**Cricetulus griseus phosphopyruvate hydratase (I79_020676) [G3IAQ0]**

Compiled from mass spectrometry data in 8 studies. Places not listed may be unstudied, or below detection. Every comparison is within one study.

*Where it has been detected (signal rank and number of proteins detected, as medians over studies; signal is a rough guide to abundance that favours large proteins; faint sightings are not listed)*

* CHO-K1 cells: no. 21 of 3000 (5 studies, 13 to 28)
* V79 cells: no. 20 of 2200 (1 study)
* CHO-K1GS cells: no. 210 of 4700 (1 study)

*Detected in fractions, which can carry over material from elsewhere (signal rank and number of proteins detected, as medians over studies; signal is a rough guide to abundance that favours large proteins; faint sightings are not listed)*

* CHO cells, culture medium: no. 6 of 1400 (1 study)
* CHO cells, subcellular fractions pooled: no. 15 of 4600 (1 study)
* CHO-K1 cells, culture medium: no. 28 of 100 (1 study)
* CHO-K1 cells, extracellular vesicles: no. 83 of 280 (1 study)
* CHO-K1 cells, microvesicles: no. 89 of 300 (1 study)